C4B63_43g863c BolA-like protein in Trypanosoma cruzi [A0A2V2V5D1]

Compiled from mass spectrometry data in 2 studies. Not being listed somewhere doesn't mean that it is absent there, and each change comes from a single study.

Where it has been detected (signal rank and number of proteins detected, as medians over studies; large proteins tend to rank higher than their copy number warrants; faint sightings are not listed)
* trypomastigotes [#1300 of 2300 (1 study)]

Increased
* amastigotes vs epimastigotes [Trypanosoma cruzi Sylvio X10 amastigotes purified from infected H9-C2 cardiomyocyte cultures vs Trypanosoma cruzi Sylvio X10 epimastigotes from axenic culture]: 2.6-fold (n=4)
* cell-derived trypomastigotes vs epimastigotes [Trypanosoma cruzi Sylvio X10 cell culture-derived trypomastigotes from infected H9-C2 cardiomyocyte cultures vs Trypanosoma cruzi Sylvio X10 epimastigotes from axenic culture]: 1.8-fold (n=4)